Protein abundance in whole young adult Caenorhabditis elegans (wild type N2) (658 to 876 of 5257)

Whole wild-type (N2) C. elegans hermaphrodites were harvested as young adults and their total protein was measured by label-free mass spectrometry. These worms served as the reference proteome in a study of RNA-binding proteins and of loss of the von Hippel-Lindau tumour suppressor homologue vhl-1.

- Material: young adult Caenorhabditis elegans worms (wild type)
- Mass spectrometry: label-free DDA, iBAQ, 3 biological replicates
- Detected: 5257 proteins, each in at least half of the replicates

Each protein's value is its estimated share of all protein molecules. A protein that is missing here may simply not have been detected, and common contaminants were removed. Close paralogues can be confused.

| Gene name | Accession | Description | Share (%) |
| --- | --- | --- | --- |
| tba-4 | G5EDD4 | Tubulin alpha chain | 0.024 |
| rsp-6 | Q18409 | Probable splicing factor, arginine/serine-rich 6 | 0.024 |
| dhs-3 | A5JYX5 | Protein dhs-3 | 0.024 |
| copg-1 | Q22498 | Probable coatomer subunit gamma | 0.024 |
| O61217 | O61217 | Purine nucleoside phosphorylase | 0.024 |
| B0250.5 | Q9XTI0 | Probable 3-hydroxyisobutyrate dehydrogenase, mitochondrial | 0.024 |
| ostd-1 | P91390 | Dolichyl-diphosphooligosaccharide--protein glycosyltransferase subunit 2 | 0.024 |
| eif-3.E | O61820 | Eukaryotic translation initiation factor 3 subunit E | 0.024 |
| folt-2 | O45166 | Folate-like transporter 2 | 0.024 |
| atad-3 | Q20748 | ATPase family AAA domain-containing protein 3 | 0.024 |
| hsp-12.2 | P34328 | Heat shock protein Hsp-12.2 | 0.024 |
| acly-2 | P90731 | ATP-citrate synthase | 0.024 |
| elo-2 | Q9XVQ9 | Long chain fatty acid elongase 2 | 0.024 |
| cap-1 | P34685 | F-actin-capping protein subunit alpha | 0.023 |
| let-754 | P34346 | Adenylate kinase | 0.023 |
| T22D1.3 | Q9GZH3 | Inosine-5'-monophosphate dehydrogenase | 0.023 |
| nuo-1 | Q17880 | NADH dehydrogenase [ubiquinone] flavoprotein 1, mitochondrial | 0.023 |
| dnj-12 | O45502 | DNaJ domain (Prokaryotic heat shock protein) | 0.023 |
| cars-1 | A0A061ACL3 | Cysteine--tRNA ligase, cytoplasmic | 0.023 |
| nmy-1 | Q20641 | Myosin-11 | 0.023 |
| CELE_F32A11.1 | O62198 | Mitochondrial import inner membrane translocase subunit Tim21 | 0.023 |
| ndab-1 | Q9U241 | Acyl carrier protein | 0.023 |
| semo-1 | Q9XXF9 | Methanethiol oxidase | 0.023 |
| eif-3.C | O02328 | Eukaryotic translation initiation factor 3 subunit C | 0.023 |
| maph-1.1 | P91859 | Microtubule-associated protein homolog maph-1.1 | 0.023 |
| asg-1 | P90921 | Probable ATP synthase subunit g 1, mitochondrial | 0.023 |
| eif-3.I | Q965S8 | Eukaryotic translation initiation factor 3 subunit I | 0.023 |
| sucg-1 | P53589 | Succinate--CoA ligase [GDP-forming] subunit beta, mitochondrial | 0.023 |
| qars-1 | O62431 | Probable glutamine--tRNA ligase | 0.023 |
| vps-2 | Q9U2F6 | Charged multivesicular body protein 2a | 0.023 |
| gldc-1 | Q21962 | Glycine cleavage system P protein | 0.023 |
| asns-2 | Q21463 | Asparagine synthetase [glutamine-hydrolyzing] | 0.023 |
| ifa-4 | P90900 | Intermediate filament protein ifa-4 | 0.023 |
| C27H6.8 | O17606 | MYG1 protein C27H6.8 | 0.022 |
| ads-1 | O45218 | Alkyldihydroxyacetonephosphate synthase | 0.022 |
| C28H8.3 | Q09475 | Uncharacterized helicase C28H8.3 | 0.022 |
| CELE_F55B11.3 | O17893 | DUF19 domain-containing protein | 0.022 |
| dpt-1 | Q9U3K7 | Dipeptidyl peptidase 3 | 0.022 |
| ech-4 | Q09603 | Delta(3),Delta(2)-enoyl-CoA isomerase | 0.022 |
| pbs-5 | Q9XUV0 | Proteasome subunit pbs-5 | 0.022 |
| CELE_T02D1.8 | G5ECA7 | DUF4440 domain-containing protein | 0.022 |
| gsy-1 | Q9U2D9 | Glycogen [starch] synthase | 0.022 |
| arx-2 | P53489 | Actin-related protein 2 | 0.022 |
| C14F11.4 | B3WFT8 | AIP3 domain-containing protein | 0.022 |
| C30G12.2 | Q09486 | DeHydrogenases, Short chain | 0.022 |
| CELE_F20G2.2 | Q93545 | DeHydrogenases, Short chain | 0.022 |
| ech-5 | O45106 | Enoyl-CoA hydratase, mitochondrial | 0.022 |
| upp-1 | Q23588 | Uridine and thymidine phosphorylase | 0.022 |
| nlp-36 | Q03561 | Neuropeptide-like peptide 36 | 0.022 |
| scm-1 | G5EED5 | Secretory carrier-associated membrane protein | 0.022 |
| ndub-10 | Q93831 | NADH dehydrogenase [ubiquinone] 1 beta subcomplex subunit 10 | 0.022 |
| hmg-11 | G5EEL9 | HMG | 0.022 |
| misc-1 | P90992 | Mitochondrial 2-oxoglutarate/malate carrier protein | 0.022 |
| clp-1 | P34308 | Calpain clp-1 | 0.022 |
| sec-11 | Q9N3D0 | Signal peptidase complex catalytic subunit SEC11 | 0.022 |
| tmed-4 | Q9U1Z4 | GOLD domain-containing protein | 0.021 |
| nrfl-1 | G5EDM4 | Na(+)/H(+) exchange regulatory cofactor-like protein nrfl-1 | 0.021 |
| ugt-22 | Q9U3Q6 | UDP-glucuronosyltransferase | 0.021 |
| rnr-1 | Q03604 | Ribonucleoside-diphosphate reductase large subunit | 0.021 |
| marb-1 | Q20062 | Isochorismatase domain-containing protein 1 | 0.021 |
| CELE_F22B8.7 | O45394 | MOSC domain-containing protein | 0.021 |
| mccc-2 | P34385 | Probable methylcrotonoyl-CoA carboxylase beta chain, mitochondrial | 0.021 |
| lars-1 | Q09996 | Leucine--tRNA ligase | 0.021 |
| copb-1 | Q9TYL9 | Coatomer subunit beta | 0.021 |
| larp-1 | D5MCN2 | La-related protein 1 | 0.021 |
| acdh-9 | Q95YB2 | Isobutyryl-CoA dehydrogenase, mitochondrial | 0.021 |
| umps-1 | G5EDZ2 | Uridine 5'-monophosphate synthase | 0.021 |
| dlc-1 | Q22799 | Dynein light chain 1, cytoplasmic | 0.021 |
| pfd-1 | Q17827 | Probable prefoldin subunit 1 | 0.021 |
| C37C3.2 | Q22918 | Eukaryotic translation initiation factor 5 | 0.021 |
| usp-14 | Q17361 | Ubiquitin carboxyl-terminal hydrolase 14 | 0.021 |
| CELE_F35D11.4 | Q20034 | CYTH domain-containing protein | 0.021 |
| abcf-1 | Q19554 | ABC transporter domain-containing protein | 0.021 |
| adsl-1 | Q21774 | Adenylosuccinate lyase | 0.021 |
| sptl-1 | P91079 | Serine palmitoyltransferase 1 | 0.021 |
| rars-1 | Q19825 | Probable arginine--tRNA ligase, cytoplasmic | 0.021 |
| ruvb-1 | O17607 | RuvB-like 1 | 0.021 |
| spcs-3 | P34525 | Signal peptidase complex subunit 3 | 0.021 |
| arx-6 | P58798 | Probable actin-related protein 2/3 complex subunit 4 | 0.021 |
| vha-5 | G5EEK9 | V-type proton ATPase 116 kDa subunit a 2 | 0.021 |
| ahsa-1 | Q93168 | Activator of Hsp90 ATPase AHSA1-like N-terminal domain-containing protein | 0.021 |
| tnt-4 | O44556 | Troponin T, skeletal muscle | 0.021 |
| hrg-11.3 | G5ECR0 | C-type LECtin | 0.021 |
| tomm-20 | Q19766 | Mitochondrial import receptor subunit TOM20 homolog | 0.02 |
| pah-1 | P90925 | Phenylalanine-4-hydroxylase | 0.02 |
| rpn-12 | Q23449 | 26S proteasome non-ATPase regulatory subunit 8 | 0.02 |
| try-14 | Q9GPA1 | Peptidase S1 domain-containing protein | 0.02 |
| mca-3 | Q95XP5 | Calcium-transporting ATPase | 0.02 |
| clu-1 | P34466 | Clustered mitochondria protein homolog | 0.02 |
| vha-19 | Q9TYW1 | V-type proton ATPase subunit S1 | 0.02 |
| cox-7c | O18687 | Cytochrome c oxidase polypeptide VIIc | 0.02 |
| CELE_T28D6.6 | G5EGL2 | Developmentally-regulated GTP-binding protein 1 | 0.02 |
| alh-3 | G5ECV9 | 10-formyltetrahydrofolate dehydrogenase | 0.02 |
| pod-1 | G5EDS2 | Coronin-7 | 0.02 |
| ppm-1.A | Q19775 | Protein phosphatase ppm-1.A | 0.02 |
| cpt-2 | G5ECS9 | Calponin-homology (CH) domain-containing protein | 0.02 |
| nud-1 | G5EE74 | Nuclear migration protein nudC | 0.02 |
| lin-53 | P90916 | Probable histone-binding protein lin-53 | 0.02 |
| spl-1 | Q9Y194 | Sphingosine-1-phosphate lyase | 0.02 |
| ntfc-1 | Q9TZC8 | Cytosolic purine 5'-nucleotidase | 0.02 |
| asp-13 | Q22972 | Peptidase A1 domain-containing protein | 0.02 |
| rips-1 | O01593 | Methyltransferase domain-containing protein | 0.02 |
| copa-1 | Q9N4H7 | Coatomer subunit alpha | 0.02 |
| cdr-6 | G5EET3 | CaDmium Responsive | 0.02 |
| pptr-1 | O18178 | Serine/threonine-protein phosphatase 2A regulatory subunit pptr-1 | 0.02 |
| goa-1 | P51875 | Guanine nucleotide-binding protein G(o) subunit alpha | 0.02 |
| apy-1 | Q19202 | Apyrase apy-1 | 0.02 |
| rhi-1 | Q20496 | Probable rho GDP-dissociation inhibitor | 0.02 |
| idh-2 | O17643 | Isocitrate dehydrogenase | 0.019 |
| ule-2 | Q067X2 | Uterine Lumin Expressed/locailized | 0.019 |
| T20B12.7 | P41847 | Anamorsin homolog | 0.019 |
| gpdh-3 | P90795 | Probable glycerol-3-phosphate dehydrogenase, mitochondrial | 0.019 |
| aqp-7 | Q21473 | Aquaporin-9 | 0.019 |
| mpc-2 | O01578 | Probable mitochondrial pyruvate carrier 2 | 0.019 |
| cox-6c | O76367 | Mitochondrial cytochrome c oxidase subunit VIc/VIIs domain-containing protein | 0.019 |
| usp-5 | P91502 | Ubiquitin carboxyl-terminal hydrolase | 0.019 |
| pmp-5 | H2L034 | ABC transporter domain-containing protein | 0.019 |
| men-1 | Q9U296 | Malic enzyme | 0.019 |
| app-1 | O44750 | Xaa-Pro aminopeptidase app-1 | 0.019 |
| cytb-5.2 | O01816 | Cytochrome b5 heme-binding domain-containing protein | 0.019 |
| acs-13 | Q9N302 | Long-chain-fatty-acid--CoA ligase | 0.019 |
| prps-1 | Q6AHR3 | ribose-phosphate diphosphokinase | 0.019 |
| mars-1 | Q20970 | Methionine--tRNA ligase, cytoplasmic | 0.019 |
| cand-1 | G5ED41 | Cullin-associated NEDD8-dissociated protein 1 | 0.019 |
| K02F3.2 | Q21153 | Probable calcium-binding mitochondrial carrier K02F3.2 | 0.019 |
| rpa-2 | Q95Y97 | Replication protein A C-terminal domain-containing protein | 0.019 |
| nsun-1 | Q9TYV5 | 26S rRNA (cytosine-C(5))-methyltransferase nsun-1 | 0.019 |
| CELE_W01A11.1 | Q23068 | Epoxide hydrolase | 0.019 |
| CELE_Y48G10A.1 | G5EF86 | S-formylglutathione hydrolase | 0.019 |
| CELE_F46H5.7 | H2L048 | AMPK1_CBM domain-containing protein | 0.019 |
| sup-1 | Q9XWU2 | Protein SUP-1 | 0.018 |
| let-721 | Q11190 | Electron transfer flavoprotein-ubiquinone oxidoreductase, mitochondrial | 0.018 |
| ddx-17 | Q9XUW5 | RNA helicase | 0.018 |
| tin-44 | O02161 | Probable mitochondrial import inner membrane translocase subunit tin-44 | 0.018 |
| anc-1 | Q9N4M4 | Nuclear anchorage protein 1 | 0.018 |
| mev-1 | P41956 | Succinate dehydrogenase cytochrome b560 subunit, mitochondrial | 0.018 |
| ppm-2 | P49596 | Probable protein phosphatase 2C T23F11.1 | 0.018 |
| pmt-1 | Q23552 | Phosphoethanolamine N-methyltransferase 1 | 0.018 |
| mtss-1 | P34496 | Single-stranded DNA-binding protein, mitochondrial | 0.018 |
| cdc-37 | O02108 | Probable Hsp90 co-chaperone cdc37 | 0.018 |
| map-2 | H1UBK1 | Methionine aminopeptidase 2 | 0.018 |
| wars-1 | G5EDY2 | Tryptophan--tRNA ligase, cytoplasmic | 0.018 |
| mmaa-1 | Q22111 | Methylmalonic aciduria type A homolog, mitochondrial | 0.018 |
| gspd-1 | Q27464 | Glucose-6-phosphate 1-dehydrogenase | 0.018 |
| K12H4.7 | P34528 | Putative serine protease K12H4.7 | 0.018 |
| T03F6.3 | Q9XVJ2 | Glucosamine-6-phosphate deaminase | 0.018 |
| aqp-2 | Q7JMQ6 | Aquaporin-9 | 0.018 |
| CELE_F53F1.2 | P91997 | NADP-dependent oxidoreductase domain-containing protein | 0.018 |
| haly-1 | Q20502 | Histidine ammonia-lyase | 0.018 |
| CELE_Y54F10AR.1 | Q965T2 | Phosphatidylinositol transfer protein N-terminal domain-containing protein | 0.018 |
| CELE_M142.5 | Q21541 | AD domain-containing protein | 0.018 |
| ppm-1.G | P49595 | Protein phosphatase ppm-1.G | 0.018 |
| sur-5 | Q21166 | Acetoacetyl-CoA synthetase | 0.018 |
| pud-4 | M1ZJ62 | Up-regulated in Daf-2 domain-containing protein | 0.018 |
| rpa-1 | Q19537 | Probable replication factor A 73 kDa subunit | 0.018 |
| unc-70 | E0AHA7 | Spectrin beta chain | 0.018 |
| adah-1 | Q86NI2 | adenosine deaminase | 0.018 |
| snap-1 | Q18921 | Alpha-soluble NSF attachment protein | 0.018 |
| prp-19 | Q10051 | Pre-mRNA-processing factor 19 | 0.018 |
| acs-5 | Q9XWD1 | Long-chain-fatty-acid--CoA ligase | 0.018 |
| ebp-1 | Q9GRZ1 | Microtubule End Binding Protein | 0.018 |
| ima-2 | P91276 | Importin subunit alpha-2 | 0.018 |
| mdt-1.2 | O02042 | Mediator of RNA polymerase II transcription subunit 1.2 | 0.018 |
| unc-78 | Q11176 | Actin-interacting protein 1 | 0.018 |
| hars-1 | P34183 | Histidine--tRNA ligase | 0.018 |
| gsk-3 | Q9U2Q9 | Glycogen synthase kinase-3 | 0.017 |
| CELE_Y82E9BR.14 | Q9BKS2 | Glycolipid transfer protein domain-containing protein | 0.017 |
| gcsh-2 | Q20634 | Glycine cleavage system H protein | 0.017 |
| CELE_Y39B6A.1 | Q9NES7 | Histidine-rich glycoprotein-like | 0.017 |
| txdc-9 | Q11183 | Thioredoxin domain-containing protein 9 | 0.017 |
| aagr-3 | Q9U3F8 | Glucosidase II subunit alpha | 0.017 |
| ccdc-47 | Q23382 | PAT complex subunit CCDC47 | 0.017 |
| ifg-1 | Q21531 | MIF4G domain-containing protein | 0.017 |
| deb-1 | P19826 | Vinculin | 0.017 |
| ctl-1 | O61235 | Catalase-2 | 0.017 |
| rpia-1 | P41994 | Probable-ribose 5-phosphate isomerase | 0.017 |
| ife-3 | O61955 | Eukaryotic translation initiation factor 4E-3 | 0.017 |
| ttr-17 | Q9XWL1 | Transthyretin-like family protein | 0.017 |
| inos-1 | G5ED01 | Inositol-3-phosphate synthase | 0.017 |
| ztf-7 | Q20448 | Zinc finger protein ztf-7 | 0.017 |
| clec-88 | Q86NG3 | C-type lectin domain-containing protein 88 | 0.017 |
| CELE_T10B5.3 | O76407 | Small-subunit processome Utp12 domain-containing protein | 0.017 |
| nog-1 | O44411 | Nucleolar GTP-binding protein 1 | 0.017 |
| sft-4 | Q18864 | Surfeit locus protein 4 homolog | 0.017 |
| tmed-10 | Q20546 | GOLD domain-containing protein | 0.017 |
| CELE_F49E2.5 | Q20626 | Nucleolar protein 16 | 0.017 |
| nex-3 | Q27473 | Annexin | 0.017 |
| ucr-2.3 | Q9TZ33 | Peptidase M16 N-terminal domain-containing protein | 0.017 |
| pat-12 | Q95QA6 | Protein pat-12 | 0.017 |
| irg-7 | A0A131MBU3 | Protein irg-7 | 0.017 |
| nep-17 | O45569 | Peptidase_M13_N domain-containing protein | 0.017 |
| fat-2 | G5EGA5 | Delta(12) fatty acid desaturase fat-2 | 0.016 |
| pqn-59 | O61708 | Prion-like (glutamine/asparagine-rich) domain bearing protein pqn-59 | 0.016 |
| fgt-1 | O44827 | Facilitated glucose transporter protein 1 | 0.016 |
| far-6 | Q9XUB7 | Fatty-acid and retinol-binding protein 1 | 0.016 |
| gst-27 | Q9NAB3 | glutathione transferase | 0.016 |
| pgam-5 | Q09422 | Serine/threonine-protein phosphatase Pgam5, mitochondrial | 0.016 |
| act-4 | P10986 | Actin-4 | 0.016 |
| CELE_ZK829.7 | Q23624 | Enoyl reductase (ER) domain-containing protein | 0.016 |
| hil-3 | Q19743 | Histone H1.3 | 0.016 |
| asp-3 | P55956 | Aspartic protease 3 | 0.016 |
| apb-1 | Q9N4F3 | AP complex subunit beta | 0.016 |
| rab-7 | Q23146 | Ras-related protein Rab-7a | 0.016 |
| ubh-4 | Q09444 | Ubiquitin carboxyl-terminal hydrolase ubh-4 | 0.016 |
| mtrr-1 | Q17574 | Methionine synthase reductase | 0.016 |
| egl-30 | G5EGU1 | Guanine nucleotide-binding protein subunit alpha | 0.016 |
| stt-3 | P46975 | Dolichyl-diphosphooligosaccharide--protein glycosyltransferase subunit stt-3 | 0.016 |
| rsp-4 | Q09511 | Probable splicing factor, arginine/serine-rich 4 | 0.016 |
| vbh-1 | Q95XY1 | RNA helicase | 0.016 |
| eif-2A | Q19052 | Eukaryotic translation initiation factor 2A | 0.016 |
| tpp-2 | Q09541 | Tripeptidyl-peptidase 2 | 0.016 |
| tiar-1 | Q95QV8 | Cytotoxic granule-associated RNA binding protein tiar-1 | 0.016 |
| ugt-62 | Q21603 | UDP-glucuronosyltransferase | 0.016 |
| oig-2 | Q9XWM1 | Ig-like domain-containing protein | 0.016 |
| K02D10.1 | P34492 | Putative NipSnap protein K02D10.1 | 0.016 |
| asna-1 | P30632 | ATPase asna-1 | 0.016 |
| CELE_ZK484.3 | O44895 | Histone H1 | 0.016 |
| acs-11 | Q20264 | Fatty Acid CoA Synthetase family | 0.016 |
| acs-14 | Q19339 | 4-coumarate--CoA ligase | 0.016 |